CHST4, Lysine--tRNA ligase in Gallus gallus [A0A8V0Y121]

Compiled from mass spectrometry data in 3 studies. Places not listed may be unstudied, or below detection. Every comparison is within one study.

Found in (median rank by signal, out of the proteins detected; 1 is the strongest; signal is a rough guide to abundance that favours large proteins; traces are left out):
- DT40 cells | no. 120 of 4100 (1 study)
- brain | no. 670 of 6300 (1 study)
- liver | no. 770 of 5300 (1 study)

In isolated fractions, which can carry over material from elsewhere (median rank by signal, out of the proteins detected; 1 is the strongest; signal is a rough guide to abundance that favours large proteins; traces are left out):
- DT40 cells, chromatin | no. 1200 of 4200 (1 study)